== CEP20 – Centrosomal protein 20 in Homo sapiens ==

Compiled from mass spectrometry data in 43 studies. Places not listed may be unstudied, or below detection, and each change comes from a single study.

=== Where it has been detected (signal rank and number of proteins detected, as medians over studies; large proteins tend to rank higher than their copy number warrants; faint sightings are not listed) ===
  A2780 cells	rank 3600 of 7300 (1 study)
  PANC-1 cells	rank 4200 of 8600 (1 study)
  A549 cells	rank 4200 of 8000 (4 studies, 3200 to 5500)
  MV4-11 cells	rank 4200 of 7400 (1 study)
  induced pluripotent stem cells	rank 4400 of 8000 (1 study)
  heart left ventricle	rank 3800 of 5500 (1 study)
  Jurkat cells	rank 4800 of 7500 (1 study)
  SW480 cells	rank 4500 of 6500 (3 studies, 4000 to 5800)
  1321N1 cells	rank 5900 of 11000 (1 study)
  HepG2 cells	rank 5200 of 8200 (1 study)
  lymphoma cell lines	rank 5400 of 9100 (1 study)
  OCI-Ly1 cells	rank 5100 of 7900 (1 study)
  KCNR cells	rank 5600 of 8700 (1 study)
  SH-SY5Y cells	rank 5600 of 8700 (1 study)
  HT-1080 cells	rank 5700 of 8900 (1 study)
  HEK293 cells	rank 6000 of 9000 (5 studies, 3900 to 7500)
  HaCaT cells	rank 5800 of 8400 (1 study)
  JJN-3 cells	rank 5900 of 8400 (1 study)
  T-REx-293 cells	rank 6100 of 8900 (1 study)
  Huh7 cells	rank 7500 of 11000 (1 study)

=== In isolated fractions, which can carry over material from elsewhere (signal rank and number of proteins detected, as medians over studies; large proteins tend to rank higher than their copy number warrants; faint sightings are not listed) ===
  KE-37 cells, centrosomes	rank 440 of 3000 (1 study)

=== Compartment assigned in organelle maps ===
  nucleus (UniProt gives cytoplasm and cytoskeleton)	U2OS cells
  centrosome	HEK293 cells

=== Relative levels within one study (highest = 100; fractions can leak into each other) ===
  BT-549 cells 100, HCC1937 cells 84, HCC1187 cells 75, HCC1569 cells 69, down to HCC70 cells 48
  BT-549 cells 100, HCC1937 cells 85, MDA-MB-231 cells 74, MDA-MB-468 cells 59, down to SUM185PE cells 49

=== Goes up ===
  elesclomol with CuCl2 vs vehicle (DMSO) — human HT-1080 fibrosarcoma cells — 1.3x (n=3)
  8 uM Bortezomib (4 h) vs untreated, proliferative cells — human IMR90 lung fibroblasts — 1.8x (n=4)
  8 uM Bortezomib (4 h) vs untreated, senescent cells — human IMR90 lung fibroblasts — 1.9x (n=4)
  temozolomide for 6 days vs untreated — human U251 glioblastoma cells under continuous temozolomide treatment — 2.5x (n=5)
  temozolomide for 10 days vs untreated — human U251 glioblastoma cells under continuous temozolomide treatment — 1.9x (n=5)

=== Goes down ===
  gemcitabine plus JNK-IN-8 vs gemcitabine alone — human A375 melanoma cells — quantified only in gemcitabine (n=3)
  gefitinib (48 h) vs untreated, both with control siRNA — human A431 epidermoid carcinoma cells — 1.3x (n=3)
  A. baumannii outer membrane vesicles (100 μg/ml, 3 h) vs PBS — human A549 lung epithelial cells — 1.5x (n=5)
  5 µM FRB44 vs untreated — patient-derived GNS166 glioma stem cells cultured as adherent neural stem cell cultures — 2.6x (n=4)
  5 µM FRB56 vs untreated — patient-derived GNS166 glioma stem cells cultured as adherent neural stem cell cultures — 2.4x (n=4)
  gefitinib-resistant HCC827/GR vs parental HCC827 — human HCC827 lung adenocarcinoma cells — quantified only in HCC827 parental (n=3)
  auxin-induced UPF1 depletion (24 h) vs DMSO — human HCT116 cells with auxin-inducible degron-tagged UPF1 — 1.6x (n=4)
  chronic heat stress 39 °C for 4 days vs 37 °C, Hsp90β knockout — human HEK293T cells — 1.6x (n=3)
  serum starvation (0.01% FBS, 1 day) vs complete medium — proliferative early-passage human IMR90 lung fibroblasts — 1.6x (n=3)
  day 7 of neuronal induction vs undifferentiated iPSCs — human iPSC-derived cells carrying doxycycline-inducible NGN2, cultured feeder-free — quantified only in iPSC (n=3)
  day 14 of neuronal induction vs undifferentiated iPSCs — human iPSC-derived cells carrying doxycycline-inducible NGN2, cultured feeder-free — quantified only in iPSC (n=3)
  LIN28A overexpression vs empty vector — human K562 cells stably transduced with a lentiviral vector — 1.4x (n=3)
  PRLX-93936 (500 nM, 10 h) vs DMSO — human PANC-1 pancreatic cancer cells — 1.8x (n=3)
  RMC-7977 (168 h) vs DMSO — human PANC-1 pancreatic cancer cells — 2.5x (n=3)
  Pladienolide B (1.5 nM, 48 h) vs untreated — human SW620 colorectal adenocarcinoma cells — 1.4x (n=3)

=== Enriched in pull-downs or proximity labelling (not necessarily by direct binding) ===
  P44L HA-N-MYC pull-down vs control pull-down — anti-HA pull-downs from human HEK293 cells — quantified only in P44L N-MYC (n=2)